**Mouse hepatocyte proteome: arachidonoyl-taurine versus arachidonic acid plus free taurine**

Mouse hepatocytes were exposed either to arachidonoyl-taurine (ARA-T) or to an equivalent mixture of its two unconjugated building blocks, arachidonic acid and taurine. ARA-T is an endogenous N-acyl taurine that has been reported to increase fatty acid uptake and turnover in the liver and to protect against diet-induced steatosis. Because both arms supply the same fatty acid and taurine, the comparison isolates effects of the conjugated molecule itself.

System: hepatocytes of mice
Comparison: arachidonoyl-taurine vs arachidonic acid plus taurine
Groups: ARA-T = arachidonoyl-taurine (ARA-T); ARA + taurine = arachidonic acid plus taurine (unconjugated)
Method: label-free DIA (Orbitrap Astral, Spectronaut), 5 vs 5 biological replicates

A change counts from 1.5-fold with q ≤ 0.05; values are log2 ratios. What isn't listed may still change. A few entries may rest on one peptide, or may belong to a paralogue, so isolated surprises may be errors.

Of 7781 proteins tested, 1 was higher and 2 lower in “ARA-T” than in “ARA + taurine”.

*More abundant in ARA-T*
Cytochrome c oxidase subunit 7C, mitochondrial (Cox7c)	+0.8

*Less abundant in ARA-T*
Cytochrome c oxidase subunit 6A1, mitochondrial (Cox6a1)	-1.2
ER lumen protein-retaining receptor 2 (Kdelr2)	-0.7

Very few proteins differ between the two treatments. Two subunits of cytochrome c oxidase move in opposite directions: Cox7c is higher with ARA-T and Cox6a1 is lower. Because the control also contains arachidonic acid and taurine, any broader effects those components share with ARA-T would not show up in this comparison.